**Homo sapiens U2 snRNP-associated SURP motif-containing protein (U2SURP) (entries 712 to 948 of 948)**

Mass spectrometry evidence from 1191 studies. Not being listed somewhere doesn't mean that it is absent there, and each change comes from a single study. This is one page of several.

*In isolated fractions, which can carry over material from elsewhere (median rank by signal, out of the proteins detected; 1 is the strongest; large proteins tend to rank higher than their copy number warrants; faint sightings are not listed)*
- HEK293T cells, microsomes [rank 430 of 6400 (1 study)]
- fibroblasts, nucleus (Homo sapiens with Murine respirovirus) [rank 450 of 6600 (1 study)]
- platelets, secretome [rank 240 of 1900 (1 study)]
- fibroblasts, nucleus [rank 450 of 6600 (1 study)]
- U2OS cells, chromatin [rank 350 of 3600 (2 studies, 210 to 490)]
- SU-DHL-5 cells, chromatin [rank 340 of 3400 (1 study)]
- HEK293F cells, sucrose cushion pellet [rank 270 of 2000 (1 study)]
- T47D cells, mitochondria [rank 290 of 2100 (1 study)]
- HEK293 cells, Sarkosyl-soluble fraction [rank 380 of 3300 (1 study)]
- PC-3 cells, membranes [rank 440 of 4600 (1 study)]
- K562 cells, NP-40-soluble fraction [rank 530 of 5400 (1 study)]
- U2OS cells, SDS-insoluble fraction [rank 240 of 1000 (1 study)]
- HCT116 cells, nucleus [rank 420 of 3100 (4 studies, 81 to 780)]
- MDS-L cells, nucleus [rank 380 of 2400 (1 study)]
- HL-60 cells, nucleus [rank 300 of 1300 (1 study)]
- U2OS cells, nucleus [rank 400 of 2300 (2 studies, 380 to 420)]
- HEK293 cells, nucleoplasm [rank 500 of 3700 (2 studies, 480 to 520)]
- HEK293T cells, FUS droplets [rank 410 of 2400 (1 study)]
- RPMI 8226 cells, cell surface [rank 440 of 2600 (2 studies, 350 to 520)]
- Huh7 cells, cytoplasm [rank 700 of 5700 (1 study)]
- EBV B lymphoblastoid cells, cell surface [rank 490 of 2700 (1 study)]
- rhabdomyosarcoma cells, membranes [rank 640 of 4500 (1 study)]
- naive pluripotent stem cells, chromatin [rank 730 of 5600 (1 study)]
- HEK293 cells, nucleus [rank 350 of 1200 (1 study)]
- PNT2 cells, membranes [rank 570 of 3000 (1 study)]
- AMO-1 cells, cell surface [rank 510 of 2400 (2 studies, 500 to 530)]
- RS4;11 cells, cell surface [rank 550 of 2600 (1 study)]
- foreskin fibroblasts, nucleus [rank 710 of 4500 (1 study)]
- HD-MB03 cells, nucleus [rank 500 of 2200 (1 study)]
- MDA-MB-231 cells, nucleus [rank 740 of 4600 (1 study)]
- BEAS-2B cells, nucleus [rank 680 of 3600 (1 study)]
- HEK293 cells, exported nanoparticle-condensate complexes [rank 570 of 2500 (1 study)]
- BV-173 cells, cell surface [rank 570 of 2500 (1 study)]
- ARH-77 cells, cell surface [rank 580 of 2500 (1 study)]
- SH-SY5Y cells, cell surface [rank 570 of 2300 (1 study)]
- pancreatic cancer cell lines, nucleus [rank 650 of 2800 (1 study)]
- kidney organoids, cellular fraction [rank 790 of 4100 (1 study)]
- L363 cells, cell surface [rank 670 of 3000 (1 study)]
- kidney organoids, extracellular matrix [rank 800 of 3500 (1 study)]
- U2OS cells, microtubule-enriched residue [rank 750 of 2800 (1 study)]
- REH cells, cell surface [rank 680 of 2300 (1 study)]
- HEK293 cells, cytosol [rank 900 of 3500 (1 study)]
- pancreatic cancer cell lines, culture medium [rank 990 of 4100 (1 study)]
- BLaER1 cells, chromatin [rank 1100 of 4800 (1 study)]
- HCT116 cells, cytoplasm [rank 930 of 3200 (1 study)]
- PC-3 cells, extracellular vesicles [rank 1000 of 3600 (1 study)]
- IMR-90 cells, insoluble fraction [rank 1500 of 7300 (1 study)]
- colorectal cancer cell lines, culture medium [rank 1200 of 4100 (1 study)]
- engineered vascular tissue, ECM-enriched extract (guanidine) [rank 1600 of 7800 (1 study)]
- lung cancer cell lines, culture medium [rank 1200 of 4100 (1 study)]
- HBEC34-KT cells, culture medium [rank 1400 of 5000 (1 study)]
- angular gyrus, sarkosyl-insoluble fraction [rank 1800 of 7500 (1 study)]
- glioblastoma cells, mitochondria-associated membranes [rank 1800 of 7500 (1 study)]

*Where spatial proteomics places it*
- nucleus [U2OS cells, NCI-H1975 cells, NCI-H2009 cells, NCI-H727 cells, liver, HEK293 cells, SGBS adipocytes, SGBS preadipocytes, CFBE41o- cells]
- nucleus, including speckles [HCC827 cells, MCF7 cells, NCI-H322 cells]

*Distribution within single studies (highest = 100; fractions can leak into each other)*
- HCC1937 cells 100, MDA-MB-453 cells 83, HCC1599 cells 68, MDA-MB-468 cells 59, down to BT-549 cells 39
- embryonic stem cells 100, embryoid bodies 86, foreskin fibroblasts 57
- RS4;11 cells cell surface 100, EBV B lymphoblastoid cells cell surface 97, BV-173 cells cell surface 74, REH cells cell surface 63, down to TOM-1 cells cell surface 24
- Kasumi-1 cells 100, SET-2 cells 96, HEL92.1.7 cells 95, KG-1 cells 89, down to HL-60 cells 41
- RPMI-7951 cells 100, A375 cells 83, SH-4 cells 64, SK-MEL-1 cells 63, down to SK-MEL-3 cells 42
- KYSE-270 cells 100, SU.86.86 cells 70, COR-L24 cells 64, TT cells 44
- embryonic stem cells 100, 2102Ep cells 81, foreskin fibroblasts 21
- PNT2 cells membranes 100, SK-BR-3 cells membranes 47, Caco-2 cells membranes 16
- induced pluripotent stem cells 100, iPSC-derived endothelial cells 38, HUVEC 29
- HEK293T cells 100, HCT116 cells 98, U2OS cells 57, RPE1 cells 56
- SW1990 cells 100, MIA PaCa-2 cells 85, PANC-1 cells 66, AsPC-1 cells 65, down to Panc 10.05 cells 52
- fractions of HEK293T cells: microsomes 100, whole 80, SEC61b-positive ER membrane vesicles 43
- fractions of MDA-MB-231 cells: small extracellular vesicles 100, blebbisomes 47, large extracellular vesicles 37, motile vesicles 23

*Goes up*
- primary human brain astrocytes cultured from healthy cortical tissue; HIV-1 and SARS-CoV-2 co-infection vs mock: 1.3x (n=3)
- surgically resected breast tissue from patients with triple-negative breast cancer; triple-negative breast tumor vs matched adjacent non-tumor tissue: 1.5x (n=9)
- colon tissue from colorectal cancer patients; colorectal cancer tumor vs adjacent normal tissue: 1.9x (n=45)
- colorectal adenocarcinoma tissue of colorectal cancer patients vs colonic mucosa of colorectal cancer patients; colorectal adenocarcinoma vs matched benign colonic mucosa: 1.5x (n=15)
- laser-microdissected epithelial cells from human fallopian tube lesions and high-grade serous carcinoma; invasive carcinoma vs FOXJ1-negative epithelium: 1.6x (n=6)
- human HT-29 colorectal adenocarcinoma cells; 50 µM mitragynine (24 h) vs DMSO vehicle: 1.8x (n=5)
- human induced pluripotent stem cells 201B7 vs human dermal fibroblasts HDF1388 in culture; iPSC 201B7 vs parental dermal fibroblasts: 3.9x (n=3)
- liver tissue from patients with hepatocellular carcinoma; hepatocellular carcinoma tumor vs adjacent non-tumor tissue: 2.6x (n=124)
- formalin-fixed paraffin-embedded liver tissue from patients with hepatocellular carcinoma; lymphocyte-rich hepatocellular carcinoma vs adjacent normal tissue: 1.8x (n=13)
- human MDA-MB-231 breast cancer cells vs human MCF-10A breast epithelial cells; MDA-MB-231 triple-negative breast cancer cells vs non-tumorigenic MCF-10A cells: 1.6x (n=9)
- formalin-fixed paraffin-embedded pancreas tissue from people; acinar cell carcinoma vs normal: 2.4x (n=9)
- formalin-fixed paraffin-embedded pancreas tissue from people; pancreatoblastoma vs normal: 3.2x (n=9)
- full-thickness skin biopsies from leg wounds of healthy older adults; 2 days after wounding vs 1 day after wounding: 1.5x (n=14)
- human SW620 colorectal cancer cells; oxaliplatin vs untreated, both with scramble siRNA: 1.8x (n=3)
- culture supernatant of human THP-1 cells; TNF plus cycloheximide (24 h) vs before treatment: quantified only in 24 h (n=4)
- PMA-differentiated human THP-1 macrophages; MVA infection (12 h) vs mock-infected (12 h): 1.3x (n=2)
- PMA-differentiated human THP-1 macrophages; MVA infection with cytosine arabinoside (12 h) vs mock-infected (12 h): 1.3x (n=2)

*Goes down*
- human cerebral organoids derived from stem cells; day 70 vs day 0 of differentiation: 1.4x (n=4)
- cortical neurons differentiated from human induced pluripotent stem cells vs neural progenitor cells differentiated from human induced pluripotent stem cells; neurons vs neural progenitor cells: quantified only in NPC (n=6)
- 10-week cortical organoids differentiated from human induced pluripotent stem cells vs human induced pluripotent stem cells (UCLiOO017-A-1 line); cortical organoids (IDMA medium) vs undifferentiated iPSCs: 2.5x (n=3)
- 10-week cortical organoids differentiated from human induced pluripotent stem cells vs human induced pluripotent stem cells (UCLiOO017-A-1 line); cortical organoids (BrainPhys medium) vs undifferentiated iPSCs: 3.8x (n=3)
- human neocortex-derived neuroepithelial stem cell cultures; 60 days of differentiation vs undifferentiated stem cells: 1.6x (n=3)
- human neocortex-derived neuroepithelial stem cell cultures; 90 days of differentiation vs undifferentiated stem cells: 2.4x (n=3)
- human neocortex-derived neuroepithelial stem cell cultures; 120 days of differentiation vs undifferentiated stem cells: 1.6x (n=2)
- conditioned medium of human DiFi colorectal cancer cells; 3D bioreactor vs 2D plate culture, exomeres: quantified only in Exomere 2D (n=3)
- frontal cortex tissue homogenates from human donors; Alzheimer's disease (Braak 4-6) vs non-demented controls (Braak 0-3): 1.6x (n=30)
- human HCC827 lung adenocarcinoma cells; gefitinib-resistant HCC827/GR vs parental HCC827: 1.5x (n=3)
- human HEK293T cells; cysteine-free medium vs complete medium (24 h): 1.9x (n=4)
- human induced pluripotent stem cells undergoing hepatogenic differentiation; day 12 of hepatogenic differentiation vs day 0 undifferentiated: 2.9x (n=4)
- human induced pluripotent stem cells undergoing hepatogenic differentiation; day 12 of HC3X differentiation vs day 0 undifferentiated: 3.9x (n=4)
- human induced pluripotent stem cells undergoing hepatogenic differentiation; day 20 of HC3X differentiation vs day 0 undifferentiated: 4.8x (n=4)
- hepatic progenitor cells (day 9 of differentiation) derived from human embryonic stem cells; HNF4A SUMO consensus motif mutant (K365R, D367A) vs wild type, at day 9: 1.7x (n=4)
- human hTERT RPE-1 retinal pigment epithelial cells; ionizing radiation-induced senescence vs proliferating cells: 1.9x (n=4)
- human Huh7 hepatoma cells; SARS-CoV infection (48 h) vs mock: 1.4x (n=3)
- human imBMEP-A immortalized bone marrow erythroid progenitor cells; day 7 vs day 0 of differentiation: 5.2x (n=8)
- induced hepatocytes differentiated from human iPSCs in culture vs human induced pluripotent stem cells; induced hepatocytes vs iPSCs, both control: 1.6x (n=5)
- H9 human embryonic stem cells differentiating into induced neurons by NGN2 induction; day 1 vs day 0 of neuronal differentiation: 2x (n=2)
- H9 human embryonic stem cells differentiating into induced neurons by NGN2 induction; day 2 vs day 0 of neuronal differentiation: 2.7x (n=2)
- H9 human embryonic stem cells differentiating into induced neurons by NGN2 induction; day 4 vs day 0 of neuronal differentiation: 2.3x (n=2)
- H9 human embryonic stem cells differentiating into induced neurons by NGN2 induction; day 6 vs day 0 of neuronal differentiation: 2.1x (n=2); this study has 3 more such comparisons
- human iPSC-derived NGN2-induced glial-free excitatory neurons (igNeurons) differentiated from iPSCs; 9 days of differentiation vs undifferentiated iPSCs: 2.2x (n=3)
- human iPSC-derived NGN2-induced glial-free excitatory neurons (igNeurons) differentiated from iPSCs; day 40 neurons vs undifferentiated iPSCs: 5.3x (n=3)
- human iPSC-derived cells carrying doxycycline-inducible NGN2, cultured feeder-free; day 7 of neuronal induction vs undifferentiated iPSCs: 1.8x (n=3)
- human iPSC-derived cells carrying doxycycline-inducible NGN2, cultured feeder-free; day 14 of neuronal induction vs undifferentiated iPSCs: 1.9x (n=3)
- human iPSC-derived cardiomyocytes; day 60 vs day 5 of maturation, wild type: 2.7x (n=3)
- human iPSC-derived endothelial cells vs human induced pluripotent stem cells; iPSC-derived endothelial cells (day 21) vs undifferentiated iPSCs: 2.5x (n=3)
- human induced pluripotent stem cells differentiated into keratinocytes in culture; day 17 of differentiation vs day 0: 1.7x (n=5)
- human KOLF2.1J iPSCs differentiated into neurons in culture; day 14 of neuronal differentiation vs undifferentiated iPSCs: 1.6x (n=5)
- human KOLF2.1J iPSCs differentiated into neurons in culture; day 21 of neuronal differentiation vs undifferentiated iPSCs: 1.6x (n=5)
- human KOLF2.1J iPSCs differentiated into neurons in culture; day 28 of neuronal differentiation vs undifferentiated iPSCs: 1.7x (n=5)
- human Ff-I01 iPSCs differentiated into hepatocyte-like cells in 2D culture; day 13 of differentiation vs day 0 iPSCs: 1.4x (n=3)
- human Ff-I01 iPSCs differentiated into hepatocyte-like cells in 2D culture; day 17 of differentiation vs day 0 iPSCs: 1.6x (n=2)
- human Ff-I01 iPSCs differentiated into hepatocyte-like cells in 2D culture; day 21 of differentiation vs day 0 iPSCs: 2x (n=3)
- NP-40-soluble proteins of human K562 cells; heat shock (0 h recovery) vs mock shock: 1.6x (n=3)
- NP-40-soluble proteins of human K562 cells; heat shock (1 h recovery) vs mock shock: 1.4x (n=3)
- NP-40-soluble proteins of human K562 cells; heat shock (2 h recovery) vs mock shock: 1.3x (n=3)
- NP-40-soluble proteins of human K562 cells; heat shock (3 h recovery) vs mock shock: 1.4x (n=3)
- lysosomes isolated by Lyso-IP from human K562 CRISPRi cells (total lysosomal extract); MYLIP knockdown vs non-targeting control: 1.5x (n=3)
- lysosomes isolated by Lyso-IP from human K562 CRISPRi cells (total lysosomal extract); ATP6V1E1 knockdown vs non-targeting control: 2.8x (n=3)
- human LUHMES cells differentiated towards neurons in culture; day 15 of differentiation vs day 0, wild type: 1.8x (n=3)
- monocyte-derived myeloid cells from healthy human blood donors vs monocytes from healthy human blood donors; M2 macrophages vs monocytes: 2.2x (n=3)
- human MDA-MB-231 breast cancer cells; palbociclib (7 days) vs DMSO, in serum-containing medium: 1.8x (n=2)
- human MDA-MB-231 breast cancer cells; palbociclib (7 days) vs DMSO, serum-free medium for the last 24 h: 1.6x (n=3)
- human OV231 ovarian cancer cells; wheldone (1 µM, 24 h) vs DMSO: 1.6x (n=3)
- human ReNcell neural stem cells differentiated into neurons; day 3 vs day 0 of neuronal induction, 2D culture: 1.4x (n=2)
- human ReNcell neural stem cells differentiated into neurons; day 8 vs day 0 of neuronal induction, 2D culture: 1.7x (n=2)
- human ReNcell neural stem cells differentiated into neurons; day 18 vs day 0 of neuronal induction, 2D culture: 1.9x (n=2)
- human RPE1 cells arrested in G1 with palbociclib; palbociclib 6 days vs 2 days: 1.3x (n=3)
- human SK-N-SH neuroblastoma cells; West Nile virus infection vs mock: 1.8x (n=3)
- human SKOV3 ovarian cancer cells; PIK3R2 siRNA vs nonspecific siRNA: 1.5x (n=3)
- PMA-differentiated human THP-1 macrophages vs human THP-1 cells; PMA-differentiated M0 macrophages vs undifferentiated THP-1 monocytes: 1.6x (n=3)
- human U937 promonocytic cells; DON plus prostratin vs untreated: 1.4x (n=3)
- tissue-engineered human veins; reconditioning with whole blood vs decellularized: 1.4x (n=15)
- human WERI-RB1 retinoblastoma cells; etoposide-resistant WERI-ETOR vs parental WERI-RB1: 1.6x (n=5)
- human WI-38 fibroblast cells; aging vs control: 2x

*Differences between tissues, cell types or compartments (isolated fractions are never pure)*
- Homo sapiens; embryonal carcinoma cells vs foreskin fibroblasts: 4.1x higher (n=3)
- Homo sapiens; primary adipocytes vs stromal vascular fraction: 3.7x lower (n=7)
- archival FFPE triple-negative breast cancer tissue, laser-microdissected cellular neighborhoods; immune-enriched vs tumor-enriched cellular neighborhood: 1.7x lower (n=4)
- Homo sapiens; cancer-associated fibroblasts vs cancer cell lines: 1.9x lower (n=3)
- Homo sapiens CD4+ T cells; nucleus vs cytosol, resting cells: 6.7x higher (n=3)
- cortical brain tissue of healthy adult humans; isolated cerebral vessels vs bulk cortical tissue: 3.7x higher (n=4)
- Homo sapiens cultured cells; nucleus vs cytoplasm in mock-infected cells: 28x higher (n=4)
- Homo sapiens; embryonic stem cells vs foreskin fibroblasts: 4.4x higher (n=3)
- Homo sapiens; fibroblasts vs iPSCs: 1.5x lower (n=3)
- Homo sapiens; foreskin fibroblasts vs H9 embryonic stem cells: 1.6x lower (n=3)
- Homo sapiens; foreskin fibroblasts vs HS980 embryonic stem cells: 1.8x lower (n=3)
- Homo sapiens foreskin fibroblasts; nuclear vs cytoplasmic fraction, mock-infected: 7.4x higher (n=3)
- Homo sapiens HEK293F cells; nuclear fraction vs cytoplasmic fraction: 21x higher (n=4)
- Homo sapiens; HUVECs vs iPSCs: 3x lower (n=3)
- Homo sapiens iPSC-derived cortical neurons; neurites vs somata, wild-type ZNF804A: 2.3x lower (n=5)
- sorted cells of the IDH1-mutant astrocytoma-derived line LGG275 after growth factor withdrawal; CD44-negative GLAST-negative oligodendrocyte-like cells vs CD44-positive GLAST-positive astrocyte-like cells: 1.5x higher (n=3)
- Homo sapiens; low-density vs normal-density neutrophils, both from G-CSF-treated donors: 2.7x higher (n=6)
- laser-microdissected formalin-fixed paraffin-embedded lung sections from people with idiopathic pulmonary fibrosis; blood vessels vs alveoli: 3x higher (n=3)
- extracellular vesicles from human MDA-MB-231 breast cancer cells; MoVes vs small EVs: 4.1x lower (n=3)
- human neural stem cells; nucleus vs whole cell input: 2.4x higher (n=4)
- human neural stem cells; nucleus vs cytosol: 1.9x higher (n=4)
- human SW620 colorectal cancer cells; small membrane-bound remnants vs cell lysate: quantified only in SW620 lysate (n=3)
- Homo sapiens; whole adipose tissue vs stromal vascular fraction: 1.9x lower (n=7)

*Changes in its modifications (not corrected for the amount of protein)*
- K159 acetylation (O15042): human HAP1 cells; HDAC3 knockout with catalytically inactive HDAC3 vs wild type: 1.6x higher (n=3)
- K4 acetylation (O15042): human HAP1 cells; MS-275 (3 µM, 24 h) vs untreated: 1.6x higher (n=3)
- K410 acetylation (O15042): human HAP1 cells; HDAC3 knockout with catalytically inactive HDAC3 vs wild type: 1.3x higher (n=3)
- K755 acetylation (O15042): human HAP1 cells; HDAC3 knockout with catalytically inactive HDAC3 vs wild type: 1.6x higher (n=3)
- K760 acetylation (O15042): human HAP1 cells; HDAC3 knockout with catalytically inactive HDAC3 vs wild type: 1.6x higher (n=3)
- K80 acetylation (O15042): human HAP1 cells; MS-275 (3 µM, 24 h) vs untreated: 1.3x lower (n=3)
- K829 acetylation (O15042): human HAP1 cells; HDAC3 knockout with catalytically inactive HDAC3 vs wild type: 1.5x higher (n=3)
- S1012 phosphorylation (O15042): human pancreatic ductal adenocarcinoma cells; copanlisib (24 h) vs vehicle control (24 h): 1.8x higher (n=3)
- S202 phosphorylation (O15042): human OVCAR5 ovarian cancer cells; cisplatin for 24 h vs untreated, V5-CT45 cells: 5.9x lower (n=4)
- S202 phosphorylation (O15042): human OVCAR-8 ovarian cancer cells; brigatinib (2.5 µM, 24 h) vs untreated: 3.1x lower (n=3)
- S202 phosphorylation (O15042): human SW-480 colorectal adenocarcinoma cells; LB-100 (4 µM, 12 h) vs untreated: 1.8x higher (n=4)
- S238 phosphorylation (O15042): human DLD-1 cells; 10% serum (10 min) vs untreated: 69x lower (n=4)
- S244 phosphorylation (O15042): human retinal pigment epithelial cells; okadaic acid vs untreated: 3.5x higher (n=3)
- S244 phosphorylation (O15042): human skin-derived mast cells cultured from skin; SCF (8 min) vs untreated: 13x higher (n=3)
- S244 phosphorylation (O15042): human skin-derived mast cells cultured from skin; SCF (30 min) vs untreated: 14x higher (n=3)
- S244 phosphorylation (O15042): human skin-derived mast cells cultured from foreskin tissue; SCF (8 min) vs untreated: 13x higher (n=3)
- S244 phosphorylation (O15042): human skin-derived mast cells cultured from foreskin tissue; SCF (30 min) vs untreated: 14x higher (n=3)
- S244 phosphorylation (O15042): human SW-480 colorectal adenocarcinoma cells; LB-100 (4 µM, 12 h) vs untreated: 2.4x higher (n=4)
- S37 phosphorylation (O15042): human DLD-1 cells; 10% serum (10 min) vs untreated: 3.6x lower (n=4)
- S37 phosphorylation (O15042): human HaCaT cells; 10% serum (10 min) vs untreated: 3.2x lower (n=4)
- S37 phosphorylation (O15042): human ML-1 cells; 10% serum (10 min) vs untreated: 2.2x lower (n=4)
- S485 phosphorylation (O15042): human NCI-H358 lung cancer cells; MRTX1257 (72 h) vs DMSO: 1.6x lower (n=4)
- S485 phosphorylation (O15042): human OVCAR5 ovarian cancer cells; cisplatin for 24 h vs untreated, V5 control cells: 1.7x lower (n=4)
- S485 phosphorylation (O15042): human OVCAR5 ovarian cancer cells; cisplatin for 24 h vs untreated, V5-CT45 cells: 1.9x lower (n=4)
- S485 phosphorylation (O15042): human RPE-1 retinal pigment epithelial cells; kinase-dead DYRK1A(K188R)-SFB vs wild-type DYRK1A-SFB overexpression: 2.5x higher (n=4)
- S485 phosphorylation (O15042): human SW837 colorectal cancer cells; MRTX1257 (72 h) vs DMSO: 1.6x lower (n=4)
- S485 phosphorylation (O15042): human T47D breast cancer cells; BYL719-resistant pools vs parental sensitive cells: 4x higher (n=3)
- S63 phosphorylation (O15042): human BT-474 cells; 10% serum (10 min) vs untreated: 4.5x higher (n=4)
- S63 phosphorylation (O15042): human ML-1 cells; 10% serum (10 min) vs untreated: 7.3x higher (n=4)
- S67 phosphorylation (O15042): human 5637 bladder cancer cells; hypoxia and glucose deprivation vs normoxia and glucose-replete: 1.5x lower (n=3)
- S67 phosphorylation (O15042): human 59M ovarian cancer cells; CT45 siRNA vs control siRNA, untreated: 1.8x lower (n=4)
- S67 phosphorylation (O15042): human BL-2 Burkitt lymphoma cells; 30 min anti-IgM stimulation vs unstimulated, both with DMSO solvent: 2.3x lower (n=2)
- S67 phosphorylation (O15042): human Jurkat T cells; activation for 15 min vs unstimulated: 1.8x lower (n=3)
- S67 phosphorylation (O15042): human Jurkat T cells; activation for 6 h vs unstimulated: 1.5x lower (n=3)
- S67 phosphorylation (O15042): human Jurkat T cells; activation for 18 h vs unstimulated: 2.2x lower (n=3)
- S67 phosphorylation (O15042): human MIA PaCa-2 pancreatic cancer cells; MRTX1257 (24 h) vs DMSO: 1.5x lower (n=4)
- S67 phosphorylation (O15042): human MM.1S multiple myeloma cells; z-VAD-FMK added to carfilzomib vs carfilzomib alone: 2x higher (n=3)
- S67 phosphorylation (O15042): human PANC-1 pancreatic carcinoma cells; vvDD-IL2 vaccinia virus infection vs mock: 1.5x lower (n=4)
- S67 phosphorylation (O15042): human retinal pigment epithelial cells; USP7 inhibitor (2 h) vs untreated: 1.3x lower (n=3)
- S67 phosphorylation (O15042): differentiated human SGBS adipocytes at day 12; 2 µM rosiglitazone vs solvent control: 3.7x lower (n=4)
- S67 phosphorylation (O15042): human pluripotent stem cells differentiating into cerebral organoids; 4 days vs 0 min of differentiation: 2.4x lower (n=4)
- S67 phosphorylation (O15042): human pluripotent stem cells differentiating into cerebral organoids; 8 days vs 0 min of differentiation: 2x lower (n=4)
- S67 phosphorylation (O15042): CMAS knockout THP-1 macrophages stimulated with LPS; lipid-tethered Siglec-9 glycopolypeptide vs vehicle, both with LPS for 5 min: 1.3x lower (n=3)
- S67 phosphorylation (O15042): human U2OS osteosarcoma cells; ionizing irradiation vs untreated, urea lysis: 1.9x lower (n=3)
- S67 phosphorylation (O15042): human U2OS osteosarcoma cells; ionizing irradiation vs untreated, RNA-Bee lysis: 1.9x lower (n=3)
- S731 phosphorylation (O15042): human PANC-1 pancreatic carcinoma cells; vvDD-IL2 vaccinia virus infection vs mock: 2.6x higher (n=4)
- S767 phosphorylation (O15042): human retinal pigment epithelial cells; okadaic acid vs untreated: 2.7x higher (n=3)
- S811 phosphorylation (O15042): human PANC-1 pancreatic carcinoma cells; vvDD-IL2 vaccinia virus infection vs mock: 1.5x lower (n=4)
- S811 phosphorylation (O15042): human pluripotent stem cells differentiating into cerebral organoids; 4 days vs 0 min of differentiation: 1.5x higher (n=4)
- S9 phosphorylation (O15042): human retinal pigment epithelial cells; USP7 inhibitor (2 h) vs untreated: 3.3x higher (n=3)
- S9 phosphorylation (O15042): human retinal pigment epithelial cells; USP7 inhibitor (4 h) vs untreated: 3.4x higher (n=2)
- S9 phosphorylation (O15042): human retinal pigment epithelial cells; okadaic acid vs untreated: 2.5x higher (n=3)
- S930 and/or S932 and/or S934 phosphorylation (O15042): human SW-480 colorectal adenocarcinoma cells; LB-100 (4 µM, 12 h) vs untreated: 1.9x lower (n=4)
- S932 phosphorylation (O15042): human OVCAR5 ovarian cancer cells; cisplatin for 24 h vs untreated, V5-CT45 cells: quantified only in CT45 cisplatin 24h (n=4)
- S932 phosphorylation (O15042): human SW837 colorectal cancer cells; MRTX1257 (72 h) vs DMSO: 6.5x higher (n=4)
- S946 and/or S948 phosphorylation (O15042): human retinal pigment epithelial cells; okadaic acid vs untreated: 2.1x lower (n=3)
- S946 and/or S948 phosphorylation (O15042): human skin-derived mast cells cultured from skin; SCF (30 min) vs untreated: 2.3x higher (n=3)
- S946 and/or S948 phosphorylation (O15042): human skin-derived mast cells cultured from foreskin tissue; SCF (30 min) vs untreated: 2.3x higher (n=3)
- S951 phosphorylation (O15042): human A549-ACE2 cells; SARS-CoV-2 infection (24 h) vs mock: 3.1x lower (n=3)
- S974 phosphorylation (O15042): human NCI-H358 lung cancer cells; MRTX1257 (72 h) vs DMSO: 1.8x higher (n=4)
- S974 phosphorylation (O15042): human SW837 colorectal cancer cells; MRTX1257 (72 h) vs DMSO: 1.4x higher (n=4)
- S985 phosphorylation (O15042): human PANC-1 pancreatic carcinoma cells; vvDD-IL2 vaccinia virus infection vs mock: 1.8x higher (n=4)
- S989 phosphorylation (O15042): human PANC-1 pancreatic carcinoma cells; vvDD-IL2 vaccinia virus infection vs mock: 1.9x higher (n=4)
- T5 phosphorylation (O15042): human BL-2 Burkitt lymphoma cells; 30 min anti-IgM stimulation vs unstimulated, both with DMSO solvent: 1.8x lower (n=2)
- T5 phosphorylation (O15042): human OVCAR5 ovarian cancer cells; cisplatin for 24 h vs untreated, V5-CT45 cells: 2.7x lower (n=4)
- T5 phosphorylation (O15042): human PANC-1 pancreatic carcinoma cells; vvDD-IL2 vaccinia virus infection vs mock: 2.1x lower (n=4)
- T5 phosphorylation (O15042): human pluripotent stem cells differentiating into cerebral organoids; 4 days vs 0 min of differentiation: 1.6x lower (n=4)
- T5 phosphorylation (O15042): human pluripotent stem cells differentiating into cerebral organoids; 8 days vs 0 min of differentiation: 1.4x lower (n=4)
- T5 phosphorylation (O15042): human SW-480 colorectal adenocarcinoma cells; LB-100 (4 µM, 12 h) vs untreated: 2.9x higher (n=4)
- T919 phosphorylation (O15042): human retinal pigment epithelial cells; USP7 inhibitor (2 h) vs untreated: 2.3x lower (n=3)
- T919 phosphorylation (O15042): human retinal pigment epithelial cells; USP7 inhibitor (4 h) vs untreated: 2.5x lower (n=2)